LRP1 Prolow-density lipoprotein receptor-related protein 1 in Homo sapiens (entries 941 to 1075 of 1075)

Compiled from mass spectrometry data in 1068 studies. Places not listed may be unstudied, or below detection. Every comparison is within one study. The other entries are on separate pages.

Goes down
- NCGC-6782 (1 µM, 24 h) vs DMSO — human HT-1080 cells — 1.6x (n=4)
- MERS-CoV infection (24 h) vs mock — human Huh7 hepatoma cells — 1.4x (n=3)
- Zika virus infection vs mock, in empty-vector control cells — human Huh7.5 hepatoma cells transduced with lentivirus — 3.3x (n=4)
- dengue virus 2 infection vs mock, in empty-vector control cells — human Huh7.5 hepatoma cells transduced with lentivirus — 2.8x (n=5)
- day 8 vs day 0 of neuronal differentiation — H9 human embryonic stem cells differentiating into induced neurons by NGN2 induction — 1.4x (n=2)
- day 10 vs day 0 of neuronal differentiation — H9 human embryonic stem cells differentiating into induced neurons by NGN2 induction — 1.3x (n=2)
- day 12 vs day 0 of neuronal differentiation — H9 human embryonic stem cells differentiating into induced neurons by NGN2 induction — 1.7x (n=2)
- iPSC 201B7 vs parental dermal fibroblasts — human induced pluripotent stem cells 201B7 vs human dermal fibroblasts HDF1388 in culture — 7.5x (n=3)
- aneurysm tissue without thrombus vs control aorta — infrarenal abdominal aorta tissue from human adults — 1.7x (n=5)
- IFNγ plus LPS (48 h) vs untreated — macrophages differentiated from human induced pluripotent stem cells — 3.2x (n=3)
- IFNγ plus LPS vs IL-4 (48 h) — macrophages differentiated from human induced pluripotent stem cells — 2.2x (n=3)
- LPS (100 ng/ml, 24 h) vs untreated — human iPSC-derived microglia from healthy control lines — 2.6x (n=2, technical repeats)
- day 5 vs day 0 of doxycycline-induced NGN3 differentiation — human NGN3-inducible iPSC-derived neurons (NGN3m line) differentiated in culture — 1.6x (n=3)
- day 5 vs day 3 of doxycycline-induced NGN3 differentiation — human NGN3-inducible iPSC-derived neurons (NGN3m line) differentiated in culture — 1.5x (n=3)
- day 4 of differentiation vs day 0 iPSCs — human Ff-I01 iPSCs differentiated into hepatocyte-like cells in 2D culture — 1.9x (n=2)
- day 7 of differentiation vs day 0 iPSCs — human Ff-I01 iPSCs differentiated into hepatocyte-like cells in 2D culture — 2.3x (n=3)
- apical-out suspension culture vs Matrigel culture, both in differentiation medium for 6 days — human jejunal enteroids derived from adult stem cells — 3.1x (n=4)
- pitavastatin plus GGPP vs pitavastatin alone, in BRAF-inhibitor resistant cells — human K029A melanoma cells — 1.5x (n=3)
- differentiation day 2 (48 h) vs proliferating myoblasts (day -1) — immortalized human KM155C25 skeletal muscle satellite cells — 1.4x (n=3)
- differentiation day 3 (72 h) vs proliferating myoblasts (day -1) — immortalized human KM155C25 skeletal muscle satellite cells — 1.6x (n=3)
- differentiation day 4 (96 h) vs proliferating myoblasts (day -1) — immortalized human KM155C25 skeletal muscle satellite cells — 1.7x (n=3)
- CL1-5 cell line vs CL1-0 cell line — membrane proteins from human lung adenocarcinoma cell lines — 10x (n=3)
- large cell neuroendocrine carcinoma vs adenocarcinoma — early-stage non-small cell lung cancer tumours — 1.3x (n=10)
- Melbourne Medium vs conventional DMEM, both in 2D culture — human MDA-MB-231 breast cancer cells — 1.6x (n=4)
- TR-57 (150 nM, 48 h) vs DMSO vehicle — human MDA-MB-231 triple-negative breast cancer cells — 1.7x (n=11)
- MDA-MB-231 triple-negative breast cancer cells vs non-tumorigenic MCF-10A cells — human MDA-MB-231 breast cancer cells vs human MCF-10A breast epithelial cells — 1.8x (n=9)
- M1 polarization (LPS + IFN-gamma) vs M2 polarization (IL-4 + IL-13) — in vitro polarized macrophages derived from blood monocytes of healthy donors — 2.7x (n=3)
- IFN-γ (48 h) vs no IFN-γ, both with negative control siRNA — human NCI-H1944 lung adenocarcinoma cells — 1.3x (n=3)
- long-term zinc treatment vs untreated — human PC-3 prostate cancer cells — 3.5x (n=3)
- 12 h after enzymatic dissociation vs undissociated monolayer — human induced pluripotent stem cell-derived retinal pigment epithelium monolayers — 1.6x (n=3)
- HFrEF without right ventricular dysfunction vs non-failing donor hearts — right ventricular myocardium of human hearts — 1.5x (n=10)
- 10 µM TBBPA vs DMSO (8 days) — in vitro differentiated human SGBS adipocytes — 2.5x (n=4)
- Japanese encephalitis virus infection vs mock — human SK-N-SH neuroblastoma cells — 1.8x (n=3)
- West Nile virus infection vs mock — human SK-N-SH neuroblastoma cells — 2.3x (n=3)
- leiomyosarcoma vs undifferentiated pleomorphic sarcoma — formalin-fixed paraffin-embedded soft tissue sarcoma tumours from patients — 3.1x (n=10)
- periprosthetic joint infection vs non-infectious arthroplasty failure — sonicate fluid from arthroplasty components removed at revision surgery from people — 4x (n=24)
- TNF plus cycloheximide (24 h) vs before treatment — culture supernatant of human THP-1 cells — quantified only in 0 h (n=4)
- heat-inactivated MVA (12 h) vs mock-infected (12 h) — PMA-differentiated human THP-1 macrophages — 1.5x (n=2)
- LPS + IFNγ (48 h) vs PBS control — PMA-differentiated human THP-1 macrophages — 10x (n=4)
- CPSF6 knockdown vs non-silencing control, both at 37 °C — human U-2 OS osteosarcoma cells — 1.7x (n=4)
- CPSF6 knockdown vs non-silencing control, both at 32 °C — human U-2 OS osteosarcoma cells — 1.7x (n=4)
- 32 °C vs 37 °C in non-silencing control cells — human U-2 OS osteosarcoma cells — 1.7x (n=4)
- 32 °C vs 37 °C in CPSF6 knockdown cells — human U-2 OS osteosarcoma cells — 1.7x (n=4)
- CKD stage 3 vs healthy controls — urine of adult people — 2.8x (n=6)
- CKD stage 5 vs healthy controls — urine of adult people — 4.3x (n=6)
- 100 mM ethanol for 48 h vs untreated — human VL-17A cells (HepG2 derivative overexpressing alcohol dehydrogenase and CYP2E1) — 1.7x (n=5)

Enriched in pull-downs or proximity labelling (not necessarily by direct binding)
- HA-calnexin pull-down vs HA tag alone, mock-infected — anti-HA pull-downs from human A549 cells constitutively expressing HA-tagged proteins — 38x (n=4)
- CLN3-HA pull-down in complete medium vs control pull-down — anti-HA immunoprecipitates from human ARPE19 cells with doxycycline-inducible CLN3-HA — 2.5x (n=3)
- CLN3-HA pull-down under starvation vs control pull-down — anti-HA immunoprecipitates from human ARPE19 cells with doxycycline-inducible CLN3-HA — 2.7x (n=3)
- TMEM192-HA Lyso-IP of wild type cells vs cells without HA tag — anti-HA Lyso-IP from human ARPE19 cells — 2.4x (n=4)
- StcE E447D pull-down vs unenriched lysate — StcE E447D mucin pull-downs from human Capan-2 pancreatic cancer cell lysate vs human Capan-2 pancreatic cancer cell lysate — 24x (n=3)
- APEX2-ILK induced vs not induced — streptavidin pull-downs of BN2-labeled proteins from human cells with doxycycline-inducible APEX2-ILK — 2.4x (n=3)
- PRSS35-BirA-HA induced with doxycycline vs uninduced vehicle control — streptavidin pull-downs from human primary fibroblasts expressing PRSS35-BirA-HA — quantified only in Dox PRSS35-BirA (n=3)
- V5-MOSPD2 pull-down vs untagged control pull-down — anti-V5 nanobody pull-downs from Toxoplasma gondii ME49-infected human foreskin fibroblasts — quantified only in V5-MOSPD2 bait (n=2)
- FLAG-ACAD11 pull-down vs empty vector control pull-down — anti-FLAG pull-downs from human HEK293 cells — 4x (n=5)
- biotinylated glycoproteins vs non-biotinylated background, parental cells — cell surface of human 293T cells — 470x (n=4)
- biotinylated glycoproteins vs non-biotinylated background, TECPR2 mutant cells — cell surface of human 293T cells — 180x (n=4)
- GPER1-APEX2 proximity labelling vs APEX2-NES control — streptavidin pull-downs of biotinylated proteins from human HEK293T cells transiently expressing APEX2 fusion proteins — 4.8x (n=3)
- GPER1-APEX2 with estradiol vs APEX2-NES control — streptavidin pull-downs of biotinylated proteins from human HEK293T cells transiently expressing APEX2 fusion proteins — 4.6x (n=3)
- 3xFLAG-SidL-H571A pull-down vs 3xFLAG-GFP pull-down — anti-FLAG pull-downs from human HEK293T cells transfected with 3xFLAG-tagged constructs — quantified only in SidL-H571A bait (n=3)
- TurboID-TMEM120A vs TurboID-NES — streptavidin pull-downs from ER membrane fractions of human HEK293T cells treated with oleic acid — 5x (n=3)
- anti-AAK1 IP from wild-type vs AAK1 knockout cells — anti-AAK1 immunoprecipitates from human hTERT RPE1 cells — 4.8x (n=4)
- anti-G9a pull-down vs control IgG pull-down — immunoprecipitates from human induced pluripotent stem cells — quantified only in G9a IP (n=3, technical repeats)
- PRPF6 pull-down vs no-antibody control — immunoprecipitates from iPSC-derived human neural stem cells (day 15) — 23x (n=4)
- TLR7 probe vs IgG control — streptavidin pull-downs of cell-surface proximity-labelled human MEL562 melanoma cells — 5.4x (n=3)
- galectin-9 IP vs isotype IgG IP — anti-galectin-9 immunoprecipitates from human monocyte-derived dendritic cells vs anti-IgG isotype control immunoprecipitates from human monocyte-derived dendritic cells — 8x (n=3)
- Ac4GalNAz-labelled pull-down vs vehicle (DMSO) pull-down — streptavidin pull-downs of newly synthesized extracellular matrix proteins from human NCI-H358 lung carcinoma cells grown in decellularized rat lung scaffolds — 3.2x (n=3)
- StcE E447D pull-down vs unenriched lysate — StcE E447D mucin pull-downs from human OVCAR-3 ovarian cancer cell lysate vs human OVCAR-3 ovarian cancer cell lysate — 66x (n=3)
- endocytosed biotinylated capture vs control capture, hypoxia — streptavidin pull-downs from patient-derived glioblastoma culture U3047MG — 26x (n=3)
- endocytosed biotinylated capture vs control capture, hypoxia — streptavidin pull-downs from patient-derived glioblastoma culture U3017MG — 15x (n=3)
- HILPDA-TurboID pull-down vs NES-TurboID pull-down — streptavidin pull-downs from human RCC4 clear cell renal carcinoma cells expressing TurboID fusions — quantified only in HILPDA bait (n=2)
- surface-biotinylated capture vs control capture, normoxia — streptavidin pull-downs from human U87MG glioma cells — 25x (n=3)
- surface-biotinylated capture vs control capture, hypoxia — streptavidin pull-downs from human U87MG glioma cells — 14x (n=3)
- endocytosed biotinylated capture vs control capture, normoxia — streptavidin pull-downs from human U87MG glioma cells — 110x (n=3)
- endocytosed biotinylated capture vs control capture, hypoxia — streptavidin pull-downs from human U87MG glioma cells — 78x (n=3)

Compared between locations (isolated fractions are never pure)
- embryonal carcinoma cells vs foreskin fibroblasts — Homo sapiens — 42x lower (n=3)
- late vs early endosomes, infected without amphotericin B — Homo sapiens A549 cells — 2.4x lower (n=3)
- adipocyte-fraction EVs vs stromal vascular fraction EVs — Homo sapiens extracellular vesicles — 33x higher (n=11)
- anion exchange late peak vs protein extract — guanidine-HCl extracts of thoracic aortic aneurysm tissue from patients — 2x higher (n=3)
- anion exchange late peak vs early peak — guanidine-HCl extracts of thoracic aortic aneurysm tissue from patients — 2.3x higher (n=3)
- EV-rich SEC fraction vs bulk protein SEC fraction — Homo sapiens ascites — 5.7x higher (n=12)
- density fraction 4 (endo-lysosomal-enriched EVs) vs fraction 1 (plasma membrane-enriched EVs) — extracellular vesicles isolated by density gradient from postmortem brain tissue of individuals with Alzheimer's disease — 2.8x higher (n=8)
- density fraction 7 (mitochondria-enriched EVs) vs fraction 4 (endo-lysosomal-enriched EVs) — extracellular vesicles isolated by density gradient from postmortem brain tissue of individuals with Alzheimer's disease — 1.8x lower (n=8)
- CAF secretome vs colorectal cancer cell secretome — Homo sapiens culture medium — 3.6x higher (n=9)
- cancer-associated fibroblasts vs cancer cell lines — Homo sapiens — 44x higher (n=3)
- P1 subpopulation vs unfractionated bulk sEVs — Homo sapiens cardiac progenitor cells extracellular vesicles — 4.1x lower (n=4)
- P3 subpopulation vs unfractionated bulk sEVs — Homo sapiens cardiac progenitor cells extracellular vesicles — 6.7x higher (n=4)
- P1 vs P2 subpopulation — small extracellular vesicles from human cardiac progenitor cell cultures, SEC-separated — 6.8x lower (n=4)
- P3 vs P2 subpopulation — small extracellular vesicles from human cardiac progenitor cell cultures, SEC-separated — 3.7x higher (n=4)
- crus II vs lobules I-IV — Homo sapiens — 2.6x lower (n=5, technical repeats)
- isolated cerebral vessels vs bulk cortical tissue — cortical brain tissue of healthy adult humans — 2.4x higher (n=4)
- extracellular vesicles vs input CSF — Homo sapiens cerebrospinal fluid — 12x higher (n=2, technical repeats)
- cortical plate vs ventricular zone — microdissected layers of human developing neocortex — 2.3x higher (n=4, technical repeats)
- cultured fibroblasts vs cultured keratinocytes — Homo sapiens — 15x higher (n=5)
- exomeres vs extracellular vesicle pellet, 2D culture — conditioned medium of human DiFi colorectal cancer cells — 15x higher (n=3)
- exomeres vs extracellular vesicle pellet, 3D culture — conditioned medium of human DiFi colorectal cancer cells — 18x higher (n=3)
- heavy EVs vs small EVs — conditioned medium of human DiFi colorectal cancer cells grown in a 3D hollow-fiber bioreactor — 15x higher (n=4)
- dorsal subventricular zone vs cerebral cortex — formalin-fixed paraffin-embedded mid-gestation human fetal brain tissue (14-16 gestational weeks) — 3x lower (n=6)
- embryonic stem cells vs foreskin fibroblasts — Homo sapiens — 110x lower (n=3)
- fibroblasts vs embryonic stem cells — Homo sapiens — 3.5x higher (n=3)
- fibroblastic focus vs adjacent alveoli — Homo sapiens — 2.1x higher (n=6)
- fibroblastic foci vs IPF alveoli — laser-capture microdissected formalin-fixed lung tissue from humans — 2.4x higher (n=12)
- fibroblasts vs iPSCs — Homo sapiens — 3.9x higher (n=3)
- foreskin fibroblasts vs H9 embryonic stem cells — Homo sapiens — 2.4x higher (n=3)
- foreskin fibroblasts vs HS980 embryonic stem cells — Homo sapiens — 2.5x higher (n=3)
- HBMEC/ciB vs hCMEC/D3 plasma membrane — Homo sapiens plasma membrane — 6x lower (n=3)
- microsomes vs cell lysate — human HEK293T cells expressing cleavable epitope-tagged REEP5 — 2.4x higher (n=3)
- microsomes vs cell lysate — human HEK293T cells expressing cleavable epitope-tagged SEC61b — 2.2x higher (n=3)
- HepG2 cells vs PH5CH hepatocytes — Homo sapiens — 1.9x higher (n=3)
- HLE cells vs PH5CH hepatocytes — Homo sapiens — 4.6x lower (n=3)
- HT-29 cells vs iPSCs — Homo sapiens — 3.6x lower (n=3)
- Huh-7 Lunet hepatoma cells vs HEK293 cells — Homo sapiens — quantified only in Huh-7 Lunet (n=4)
- hiPS cells vs HEK293 cells, both carrying inducible KRAB-dCas9 — Homo sapiens — 17x higher (n=3)
- KURAMOCHI vs NIHOVCAR3 cells — Homo sapiens — 2x higher (n=6)
- KURAMOCHI vs CAOV3 cells — Homo sapiens — 2x higher (n=6)
- liver sinusoidal endothelial cells vs hepatocytes — Homo sapiens — 15x lower (n=3)
- stroma vs tumor epithelium — Homo sapiens — 5.7x higher (n=15)
- RKO cells vs iPSCs — Homo sapiens — 6.2x lower (n=3)
- extruded nanovesicles vs whole cell lysate — Homo sapiens trophectoderm stem cells — 2.2x higher (n=5)
- extracellular vesicles vs whole cell lysate — Homo sapiens trophectoderm stem cells — 2.1x higher (n=6)
- white matter vs cortex in control brain — laser-microdissected formalin-fixed post-mortem human brain tissue — 3.4x lower (n=3)

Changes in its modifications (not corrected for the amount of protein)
- N1995 N-glycosylation (EndoH-released, HexNAc-marked asparagine) (Q07954): EDEM2 siRNA knockdown vs scrambled siRNA control — human A375 melanoma cells stably expressing soluble tyrosinase — 6.4x lower (n=4)
- S4520 phosphorylation (Q07954): USP7 inhibitor (2 h) vs untreated — human retinal pigment epithelial cells — 1.4x higher (n=3)
- S4520 phosphorylation (Q07954): okadaic acid vs untreated — human retinal pigment epithelial cells — 1.3x higher (n=3)
- S4520 phosphorylation (Q07954): DYRK1B-SFB overexpression (doxycycline, 36 h) vs DYRK1B control line — human RPE1 epithelial cells — 2.3x higher (n=2)
- S4520 phosphorylation (Q07954): 2 µM rosiglitazone vs solvent control — differentiated human SGBS adipocytes at day 12 — 2.5x lower (n=4)
- S4520 phosphorylation (Q07954): 10 µM ALGERNON (72 h) vs untreated — human U251 glioblastoma cells — 2.6x lower (n=4)
- S4520 and/or S4523 phosphorylation (Q07954): monkeypox virus infection (24 h) vs mock — human foreskin fibroblast HFF-1 cells — 1.5x lower (n=5)
- S4523 phosphorylation (Q07954): USP7 inhibitor (2 h) vs untreated — human retinal pigment epithelial cells — 2x higher (n=3)
- S4523 phosphorylation (Q07954): okadaic acid vs untreated — human retinal pigment epithelial cells — 2.2x higher (n=3)
- S4523 phosphorylation (Q07954): DYRK1B-SFB overexpression (doxycycline, 36 h) vs DYRK1B control line — human RPE1 epithelial cells — 2.7x higher (n=2)
- S4523 phosphorylation (Q07954): 2 µM rosiglitazone vs solvent control — differentiated human SGBS adipocytes at day 12 — 2.9x lower (n=4)
- S4523 phosphorylation (Q07954): 10 µM ALGERNON (72 h) vs untreated — human U251 glioblastoma cells — 2.7x lower (n=4)
- T4460 phosphorylation (Q07954): 10% serum (10 min) vs untreated — human cardiac myocytes (HCM) in culture — 1.7x lower (n=4)
- T4524 phosphorylation (Q07954): 2 µM rosiglitazone vs solvent control — differentiated human SGBS adipocytes at day 12 — 2.4x lower (n=4)